## Arabidopsis thaliana UBP1C – Oligouridylate-binding protein 1C

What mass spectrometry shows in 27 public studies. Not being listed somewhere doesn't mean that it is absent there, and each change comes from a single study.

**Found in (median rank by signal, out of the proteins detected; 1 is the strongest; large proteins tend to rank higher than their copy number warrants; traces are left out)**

* seed  rank 1600 of 7800 (1 study)
* rosette  rank 1200 of 4000 (2 studies, 870 to 1500)
* root  rank 1900 of 4800 (5 studies, 760 to 3400)
* seedling  rank 1900 of 4400 (8 studies, middle half 1200 to 2500)
* shoot  rank 1800 of 4100 (2 studies, 1700 to 2000)
* whole plant  rank 2200 of 4600 (4 studies, 1500 to 5100)
* cell suspension culture  rank 2700 of 4800 (1 study)

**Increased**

* 150 mM NaCl for 2 days vs untreated, in Col-0, in seedlings of Arabidopsis thaliana Col-0: 8.5-fold (n=3)

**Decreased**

* carbon starvation vs control with carbon, in Arabidopsis thaliana Col-0 plants: 1.9-fold (n=4)
* carbon starvation vs control with carbon, in atg5 knockout, in Arabidopsis thaliana plants: 1.8-fold (n=4)
* nitrogen starvation vs control with nitrogen, in atg5 knockout, in Arabidopsis thaliana plants: 3.6-fold (n=4)
* carbon starvation vs control with carbon, in atg7 knockout, in Arabidopsis thaliana plants: 2-fold (n=4); this study has 2 more such comparisons

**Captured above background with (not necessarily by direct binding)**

* MKK2-TurboID pull-down vs TurboID alone, in streptavidin-enriched biotinylated proteins from aerial parts of estradiol-induced transgenic Arabidopsis thaliana plants: 4.5-fold (n=3)
* UV crosslinked vs non-crosslinked oligo(dT) capture, in oligo(dT) RNA interactome capture pull-downs from leaves of mature Arabidopsis thaliana Col-0 plants: 100-fold (n=4)
* AtGRP7 RNA-bait pull-down vs empty beads, in pull-downs with beads from nucleoplasmic protein extract of Arabidopsis thaliana: 14-fold (n=4)
* GBPL3-TurboID-3HA pull-down vs wild-type control pull-down, in streptavidin pull-downs from biotin-treated 7-day-old Arabidopsis thaliana seedlings: 4.5-fold (n=2)
* ACINUS-TurboID vs TurboID-YFP control, in streptavidin pull-downs from 10-day-old Arabidopsis thaliana seedlings: 3.2-fold (n=3)
* ACINUSΔRSB-TurboID vs TurboID-YFP control, in streptavidin pull-downs from 10-day-old Arabidopsis thaliana seedlings: 2.4-fold (n=3)